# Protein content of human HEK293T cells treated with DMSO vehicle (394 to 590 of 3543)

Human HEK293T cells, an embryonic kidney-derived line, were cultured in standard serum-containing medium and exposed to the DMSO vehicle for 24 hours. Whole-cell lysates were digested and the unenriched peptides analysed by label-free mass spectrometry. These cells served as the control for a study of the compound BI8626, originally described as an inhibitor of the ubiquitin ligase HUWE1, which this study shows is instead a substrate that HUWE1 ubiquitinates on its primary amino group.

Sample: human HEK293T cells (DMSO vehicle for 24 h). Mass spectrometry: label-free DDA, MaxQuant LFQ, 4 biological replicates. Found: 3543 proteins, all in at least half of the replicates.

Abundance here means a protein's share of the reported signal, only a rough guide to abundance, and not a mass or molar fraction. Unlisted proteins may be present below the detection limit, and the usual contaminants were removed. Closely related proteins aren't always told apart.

| gene | accession | name | amount (%) |
| --- | --- | --- | --- |
| EIF3H | O15372 | Eukaryotic translation initiation factor 3 subunit H | 0.05 |
| UPF1 | Q92900 | Regulator of nonsense transcripts 1 | 0.05 |
| UBE2N/UBE2NL | P61088 | Ubiquitin-conjugating enzyme E2 N | 0.05 |
| LRRC59 | Q96AG4 | Leucine-rich repeat-containing protein 59 | 0.05 |
| PSMD11 | O00231 | 26S proteasome non-ATPase regulatory subunit 11 | 0.049 |
| RPS15A | P62244 | Small ribosomal subunit protein uS8 | 0.049 |
| CKAP5 | Q14008 | Cytoskeleton-associated protein 5 | 0.049 |
| PNN | Q9H307 | Pinin | 0.049 |
| PSMB6 | P28072 | Proteasome subunit beta type-6 | 0.049 |
| PSMA3 | P25788 | Proteasome subunit alpha type-3 | 0.049 |
| MCM5 | P33992 | DNA replication licensing factor MCM5 | 0.049 |
| CDK1 | P06493 | Cyclin-dependent kinase 1 | 0.049 |
| GTF2I | P78347 | General transcription factor II-I | 0.049 |
| TXLNA | P40222 | Alpha-taxilin | 0.048 |
| DNAJA1 | P31689 | DnaJ homolog subfamily A member 1 | 0.048 |
| SNRPD3 | P62318 | Small nuclear ribonucleoprotein Sm D3 | 0.048 |
| SNRPN/SNRPB | P63162 | Small nuclear ribonucleoprotein-associated protein N | 0.048 |
| QARS1 | P47897 | Glutamine--tRNA ligase | 0.048 |
| RPL36A | P83881 | Large ribosomal subunit protein eL42 | 0.048 |
| ALYREF | Q86V81 | THO complex subunit 4 | 0.048 |
| RPS28 | P62857 | Small ribosomal subunit protein eS28 | 0.048 |
| RPL22 | P35268 | Large ribosomal subunit protein eL22 | 0.047 |
| RPS27A | P62979 | Ubiquitin-ribosomal protein eS31 fusion protein | 0.047 |
| SAFB | Q15424 | Scaffold attachment factor B1 | 0.047 |
| PSMA2 | P25787 | Proteasome subunit alpha type-2 | 0.047 |
| SEPTIN7 | Q16181 | Septin-7 | 0.047 |
| RPA1 | P27694 | Replication protein A 70 kDa DNA-binding subunit | 0.047 |
| SMC4 | Q9NTJ3 | Structural maintenance of chromosomes protein 4 | 0.047 |
| CBS | P35520 | Cystathionine beta-synthase | 0.047 |
| RSL1D1 | O76021 | Ribosomal L1 domain-containing protein 1 | 0.047 |
| COPA | P53621 | Coatomer subunit alpha | 0.047 |
| RPL24 | P83731 | Large ribosomal subunit protein eL24 | 0.046 |
| EIF5B | O60841 | Eukaryotic translation initiation factor 5B | 0.046 |
| CS | O75390 | Citrate synthase, mitochondrial | 0.046 |
| PSMD6 | Q15008 | 26S proteasome non-ATPase regulatory subunit 6 | 0.046 |
| RCC2 | Q9P258 | Protein RCC2 | 0.046 |
| TOP2A | P11388 | DNA topoisomerase 2-alpha | 0.046 |
| KIF11 | P52732 | Kinesin-like protein KIF11 | 0.046 |
| RHOA | P61586 | Transforming protein RhoA | 0.046 |
| PDCD5 | O14737 | Programmed cell death protein 5 | 0.045 |
| SUMO2 | P61956 | Small ubiquitin-related modifier 2 | 0.045 |
| H2AZ2/H2AZ1 | Q71UI9 | Histone H2A.V | 0.045 |
| UBAP2L | Q14157 | Ubiquitin-associated protein 2-like | 0.045 |
| AK2 | P54819 | Adenylate kinase 2, mitochondrial | 0.045 |
| CBX3 | Q13185 | Chromobox protein homolog 3 | 0.045 |
| RAD23B | P54727 | UV excision repair protein RAD23 homolog B | 0.044 |
| ATP5PO | P48047 | ATP synthase peripheral stalk subunit OSCP, mitochondrial | 0.044 |
| DNMT1 | P26358 | DNA (cytosine-5)-methyltransferase 1 | 0.044 |
| NOP56 | O00567 | Nucleolar protein 56 | 0.044 |
| HDGF | P51858 | Hepatoma-derived growth factor | 0.044 |
| PRRC2C | Q9Y520 | Protein PRRC2C | 0.044 |
| ANXA6 | P08133 | Annexin A6 | 0.043 |
| CCDC124 | Q96CT7 | Coiled-coil domain-containing protein 124 | 0.043 |
| LTA4H | P09960 | Leukotriene A-4 hydrolase | 0.043 |
| DUT | P33316 | Deoxyuridine 5'-triphosphate nucleotidohydrolase, mitochondrial | 0.042 |
| HADHB | P55084 | Trifunctional enzyme subunit beta, mitochondrial | 0.042 |
| SSRP1 | Q08945 | FACT complex subunit SSRP1 | 0.042 |
| SEPTIN2 | Q15019 | Septin-2 | 0.042 |
| ENSA | O43768 | Alpha-endosulfine | 0.042 |
| KARS1 | Q15046 | Lysine--tRNA ligase | 0.042 |
| RPS26/RPS26P11 | P62854 | Small ribosomal subunit protein eS26 | 0.042 |
| LMNB2 | Q03252 | Lamin-B2 | 0.042 |
| C1QBP | Q07021 | Complement component 1 Q subcomponent-binding protein, mitochondrial | 0.042 |
| FH | P07954 | Fumarate hydratase, mitochondrial | 0.042 |
| EIF4B | P23588 | Eukaryotic translation initiation factor 4B | 0.042 |
| CHD4 | Q14839 | Chromodomain-helicase-DNA-binding protein 4 | 0.041 |
| G3BP2 | Q9UN86 | Ras GTPase-activating protein-binding protein 2 | 0.041 |
| PSMA4 | P25789 | Proteasome subunit alpha type-4 | 0.041 |
| PSMC3 | P17980 | 26S proteasome regulatory subunit 6A | 0.041 |
| SF3A3 | Q12874 | Splicing factor 3A subunit 3 | 0.041 |
| CBR1 | P16152 | Carbonyl reductase [NADPH] 1 | 0.041 |
| HDAC1 | Q13547 | Histone deacetylase 1 | 0.041 |
| RPL9 | P32969 | Large ribosomal subunit protein uL6 | 0.04 |
| RCC1 | P18754 | Regulator of chromosome condensation | 0.04 |
| KTN1 | Q86UP2 | Kinectin | 0.04 |
| SNRNP200 | O75643 | U5 small nuclear ribonucleoprotein 200 kDa helicase | 0.04 |
| IDH1 | O75874 | Isocitrate dehydrogenase [NADP] cytoplasmic | 0.04 |
| CAPZB | P47756 | F-actin-capping protein subunit beta | 0.04 |
| SRSF7 | Q16629 | Serine/arginine-rich splicing factor 7 | 0.04 |
| PUF60 | Q9UHX1 | Poly(U)-binding-splicing factor PUF60 | 0.04 |
| SMC2 | O95347 | Structural maintenance of chromosomes protein 2 | 0.039 |
| SUGT1 | Q9Y2Z0 | Protein SGT1 homolog | 0.039 |
| PGM1 | P36871 | Phosphoglucomutase-1 | 0.039 |
| ELOB | Q15370 | Elongin-B | 0.039 |
| PSMB1 | P20618 | Proteasome subunit beta type-1 | 0.039 |
| IQGAP1 | P46940 | Ras GTPase-activating-like protein IQGAP1 | 0.039 |
| SNU13 | P55769 | NHP2-like protein 1 | 0.039 |
| EIF3F | O00303 | Eukaryotic translation initiation factor 3 subunit F | 0.039 |
| EIF3E | P60228 | Eukaryotic translation initiation factor 3 subunit E | 0.039 |
| SEPTIN11 | Q9NVA2 | Septin-11 | 0.039 |
| GLRX3 | O76003 | Glutaredoxin-3 | 0.038 |
| HNRNPAB | Q99729 | Heterogeneous nuclear ribonucleoprotein A/B | 0.038 |
| PRPF8 | Q6P2Q9 | Pre-mRNA-processing-splicing factor 8 | 0.038 |
| ECHS1 | P30084 | Enoyl-CoA hydratase, mitochondrial | 0.038 |
| SRSF9 | Q13242 | Serine/arginine-rich splicing factor 9 | 0.038 |
| SF1 | Q15637 | Splicing factor 1 | 0.038 |
| NOP58 | Q9Y2X3 | Nucleolar protein 58 | 0.038 |
| PSMD3 | O43242 | 26S proteasome non-ATPase regulatory subunit 3 | 0.038 |
| PRKDC | P78527 | DNA-dependent protein kinase catalytic subunit | 0.038 |
| EIF2S2 | P20042 | Eukaryotic translation initiation factor 2 subunit 2 | 0.038 |
| PGRMC1 | O00264 | Membrane-associated progesterone receptor component 1 | 0.037 |
| DCTN1 | Q14203 | Dynactin subunit 1 | 0.037 |
| DCTN2 | Q13561 | Dynactin subunit 2 | 0.037 |
| TAF15 | Q92804 | TATA-binding protein-associated factor 2N | 0.037 |
| JPT2 | Q9H910 | Jupiter microtubule associated homolog 2 | 0.037 |
| EIF3L | Q9Y262 | Eukaryotic translation initiation factor 3 subunit L | 0.037 |
| RAB1A | P62820 | Ras-related protein Rab-1A | 0.037 |
| OLA1 | Q9NTK5 | Obg-like ATPase 1 | 0.037 |
| RARS1 | P54136 | Arginine--tRNA ligase, cytoplasmic | 0.036 |
| EDF1 | O60869 | Endothelial differentiation-related factor 1 | 0.036 |
| ILF2 | Q12905 | Interleukin enhancer-binding factor 2 | 0.036 |
| GRPEL1 | Q9HAV7 | GrpE protein homolog 1, mitochondrial | 0.036 |
| YWHAH | Q04917 | 14-3-3 protein eta | 0.036 |
| NPEPPS | P55786 | Puromycin-sensitive aminopeptidase | 0.036 |
| MTPN | P58546 | Myotrophin | 0.035 |
| PDLIM1 | O00151 | PDZ and LIM domain protein 1 | 0.035 |
| TXNDC5 | Q8NBS9 | Thioredoxin domain-containing protein 5 | 0.035 |
| U2AF2 | P26368 | Splicing factor U2AF 65 kDa subunit | 0.035 |
| FEN1 | P39748 | Flap endonuclease 1 | 0.035 |
| RRBP1 | Q9P2E9 | Ribosome-binding protein 1 | 0.035 |
| AMOT | Q4VCS5 | Angiomotin | 0.034 |
| ACTR1A | P61163 | Alpha-centractin | 0.034 |
| DFFA | O00273 | DNA fragmentation factor subunit alpha | 0.034 |
| CDC37 | Q16543 | Hsp90 co-chaperone Cdc37 | 0.034 |
| AP2B1 | P63010 | AP-2 complex subunit beta | 0.034 |
| ACIN1 | Q9UKV3 | Apoptotic chromatin condensation inducer in the nucleus | 0.034 |
| PDHA1 | P08559 | Pyruvate dehydrogenase E1 component subunit alpha, somatic form, mitochondrial | 0.034 |
| H1-0 | P07305 | Histone H1.0 | 0.034 |
| CAD | P27708 | Multifunctional protein CAD | 0.034 |
| VARS1 | P26640 | Valine--tRNA ligase | 0.034 |
| ATP5F1C | P36542 | ATP synthase F(1) complex subunit gamma, mitochondrial | 0.034 |
| HNRNPH3 | P31942 | Heterogeneous nuclear ribonucleoprotein H3 | 0.033 |
| ETFA | P13804 | Electron transfer flavoprotein subunit alpha, mitochondrial | 0.033 |
| HSD17B4 | P51659 | Peroxisomal multifunctional enzyme type 2 | 0.033 |
| FUBP3 | Q96I24 | Far upstream element-binding protein 3 | 0.033 |
| NACA | Q13765 | Nascent polypeptide-associated complex subunit alpha | 0.033 |
| BTF3 | P20290 | Transcription factor BTF3 | 0.033 |
| EIF2S1 | P05198 | Eukaryotic translation initiation factor 2 subunit 1 | 0.033 |
| PDHB | P11177 | Pyruvate dehydrogenase E1 component subunit beta, mitochondrial | 0.033 |
| RBBP4 | Q09028 | Histone-binding protein RBBP4 | 0.033 |
| ALDH2 | P05091 | Aldehyde dehydrogenase, mitochondrial | 0.033 |
| PSMD10 | O75832 | 26S proteasome non-ATPase regulatory subunit 10 | 0.033 |
| PSMB2 | P49721 | Proteasome subunit beta type-2 | 0.032 |
| RAB7A | P51149 | Ras-related protein Rab-7a | 0.032 |
| SAE1 | Q9UBE0 | SUMO-activating enzyme subunit 1 | 0.032 |
| SNX3 | O60493 | Sorting nexin-3 | 0.032 |
| ELOC | Q15369 | Elongin-C | 0.032 |
| BUB3 | O43684 | Mitotic checkpoint protein BUB3 | 0.032 |
| ADAR | P55265 | Double-stranded RNA-specific adenosine deaminase | 0.032 |
| RBM4 | Q9BWF3 | RNA-binding protein 4 | 0.031 |
| CDV3 | Q9UKY7 | Protein CDV3 homolog | 0.031 |
| MAP1B | P46821 | Microtubule-associated protein 1B | 0.031 |
| RDX | P35241 | Radixin | 0.031 |
| CPNE3 | O75131 | Copine-3 | 0.031 |
| RPLP1 | P05386 | Large ribosomal subunit protein P1 | 0.031 |
| RBM3 | P98179 | RNA-binding protein 3 | 0.031 |
| HYOU1 | Q9Y4L1 | Hypoxia up-regulated protein 1 | 0.031 |
| SUB1 | P53999 | Activated RNA polymerase II transcriptional coactivator p15 | 0.031 |
| TARDBP | Q13148 | TAR DNA-binding protein 43 | 0.031 |
| GMPS | P49915 | GMP synthase [glutamine-hydrolyzing] | 0.031 |
| ERP29 | P30040 | Endoplasmic reticulum resident protein 29 | 0.031 |
| RNH1 | P13489 | Ribonuclease inhibitor | 0.031 |
| PHF6 | Q8IWS0 | PHD finger protein 6 | 0.031 |
| SMARCC1 | Q92922 | SWI/SNF complex subunit SMARCC1 | 0.031 |
| ADH5 | P11766 | Alcohol dehydrogenase class-3 | 0.03 |
| CSNK2A1/CSNK2A3 | P68400 | Casein kinase II subunit alpha | 0.03 |
| HCFC1 | P51610 | Host cell factor 1 | 0.03 |
| YTHDF2 | Q9Y5A9 | YTH domain-containing family protein 2 | 0.03 |
| DBN1 | Q16643 | Drebrin | 0.03 |
| LRRC47 | Q8N1G4 | Leucine-rich repeat-containing protein 47 | 0.03 |
| DEK | P35659 | Protein DEK | 0.03 |
| SRP9 | P49458 | Signal recognition particle 9 kDa protein | 0.03 |
| ATP5IF1 | Q9UII2 | ATPase inhibitor, mitochondrial | 0.03 |
| SMARCA5 | O60264 | SWI/SNF-related matrix-associated actin-dependent regulator of chromatin subfamily A member 5 | 0.03 |
| SARNP | P82979 | SAP domain-containing ribonucleoprotein | 0.03 |
| PITRM1 | Q5JRX3 | Presequence protease, mitochondrial | 0.03 |
| EIF3D | O15371 | Eukaryotic translation initiation factor 3 subunit D | 0.029 |
| AHSA1 | O95433 | Activator of 90 kDa heat shock protein ATPase homolog 1 | 0.029 |
| SRP14 | P37108 | Signal recognition particle 14 kDa protein | 0.029 |
| SNRPA1 | P09661 | U2 small nuclear ribonucleoprotein A' | 0.029 |
| MARS1 | P56192 | Methionine--tRNA ligase, cytoplasmic | 0.029 |
| RAB11A/RAB11B | P62491 | Ras-related protein Rab-11A | 0.029 |
| CLIC4 | Q9Y696 | Chloride intracellular channel protein 4 | 0.029 |
| API5 | Q9BZZ5 | Apoptosis inhibitor 5 | 0.029 |
| CDC5L | Q99459 | Cell division cycle 5-like protein | 0.029 |
| NAA10 | P41227 | N-alpha-acetyltransferase 10 | 0.029 |
| XRN2 | Q9H0D6 | 5'-3' exoribonuclease 2 | 0.029 |
| EMD | P50402 | Emerin | 0.029 |
| PCMT1 | P22061 | Protein-L-isoaspartate(D-aspartate) O-methyltransferase | 0.029 |
| NAA15 | Q9BXJ9 | N-alpha-acetyltransferase 15, NatA auxiliary subunit | 0.029 |
| DDX46 | Q7L014 | Probable ATP-dependent RNA helicase DDX46 | 0.029 |
| USO1 | O60763 | General vesicular transport factor p115 | 0.029 |
| PDIA6 | Q15084 | Protein disulfide-isomerase A6 | 0.029 |
| COX5B | P10606 | Cytochrome c oxidase subunit 5B, mitochondrial | 0.029 |
| GDI1 | P31150 | Rab GDP dissociation inhibitor alpha | 0.028 |
| WDR1 | O75083 | WD repeat-containing protein 1 | 0.028 |
| BLVRB | P30043 | Flavin reductase (NADPH) | 0.028 |